## Homo sapiens LDB2, LIM domain-binding protein 2 [O43679]

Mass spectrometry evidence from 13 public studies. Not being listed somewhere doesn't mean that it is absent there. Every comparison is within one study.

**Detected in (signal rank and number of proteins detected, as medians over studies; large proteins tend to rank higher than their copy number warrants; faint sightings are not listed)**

• iPSC-derived cardiomyocytes	#3000 of 11000 (1 study)
• medulloblastoma	#3700 of 7200 (1 study)
• Ewing sarcoma cells	#4400 of 7300 (1 study)
• lentoid bodies	#4800 of 8700 (1 study)
• HUVEC	#5500 of 8500 (1 study)
• liver endothelial cells	#5600 of 8400 (1 study)
• lung endothelial cells	#5800 of 8500 (1 study)
• kidney endothelial cells	#5800 of 8500 (1 study)

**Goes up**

• 8 uM Bortezomib (4 h) vs untreated, proliferative cells — human IMR90 lung fibroblasts — 1.7× (n=4)
• 8 uM Bortezomib (4 h) vs untreated, senescent cells — human IMR90 lung fibroblasts — quantified only in Senescent + Bortezomib (n=4)
• iPSC 201B7 vs parental dermal fibroblasts — human induced pluripotent stem cells 201B7 vs human dermal fibroblasts HDF1388 in culture — quantified only in iPSC (n=3)

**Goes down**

• 1% O2 vs 20% O2 for 7 days — primary human coronary artery endothelial cells cultured for 7 days — 1.6× (n=5)
• replicative senescence vs proliferative — human IMR90 lung fibroblasts — quantified only in Proliferative (n=4)
• replicative senescence vs proliferative, both treated with 8 uM Bortezomib for 4 h — human IMR90 lung fibroblasts — 2× (n=4)
• day 1 vs day 0 of neuronal differentiation — H9 human embryonic stem cells differentiating into induced neurons by NGN2 induction — 2.7× (n=2)
• day 2 vs day 0 of neuronal differentiation — H9 human embryonic stem cells differentiating into induced neurons by NGN2 induction — 3.3× (n=2)
• day 4 vs day 0 of neuronal differentiation — H9 human embryonic stem cells differentiating into induced neurons by NGN2 induction — 3.1× (n=2)
• day 6 vs day 0 of neuronal differentiation — H9 human embryonic stem cells differentiating into induced neurons by NGN2 induction — 4× (n=2); this study has 3 more such comparisons
• day 7 of neuronal induction vs undifferentiated iPSCs — human iPSC-derived cells carrying doxycycline-inducible NGN2, cultured feeder-free — quantified only in iPSC (n=3)
• day 14 of neuronal induction vs undifferentiated iPSCs — human iPSC-derived cells carrying doxycycline-inducible NGN2, cultured feeder-free — quantified only in iPSC (n=3)
• day 17 of differentiation vs day 0 — human induced pluripotent stem cells differentiated into keratinocytes in culture — quantified only in Day 0 (n=5)

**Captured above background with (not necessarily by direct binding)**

• EVI1 IP vs IgG IP, in 4x PLASS control cells — anti-EVI1 immunoprecipitates from nuclear lysates of human MUTZ3 cells vs IgG control immunoprecipitates from nuclear lysates of human MUTZ3 cells — quantified only in EVI1 IP PLASS (n=3)

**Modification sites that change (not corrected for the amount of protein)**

• S263 phosphorylation (O43679): 4 days vs 0 min of differentiation — human pluripotent stem cells differentiating into cerebral organoids — 1.8× lower (n=4)
• S263 phosphorylation (O43679): 8 days vs 0 min of differentiation — human pluripotent stem cells differentiating into cerebral organoids — 2.2× lower (n=4)